BDH1 D-beta-hydroxybutyrate dehydrogenase, mitochondrial in Bos taurus

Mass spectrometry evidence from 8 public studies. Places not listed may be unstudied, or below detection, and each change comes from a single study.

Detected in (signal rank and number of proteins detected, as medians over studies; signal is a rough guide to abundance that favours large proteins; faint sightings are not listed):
kidney [no. 370 of 5200 (1 study)]
rumen epithelium [no. 370 of 3000 (1 study)]
sperm [no. 320 of 1700 (3 studies, 270 to 360)]
anterior pituitary [no. 2200 of 3800 (1 study)]
granulosa cells [no. 2800 of 4100 (1 study)]

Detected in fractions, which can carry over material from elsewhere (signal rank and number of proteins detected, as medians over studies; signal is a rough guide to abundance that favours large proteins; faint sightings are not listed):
heart, mitochondria [no. 24 of 3500 (1 study)]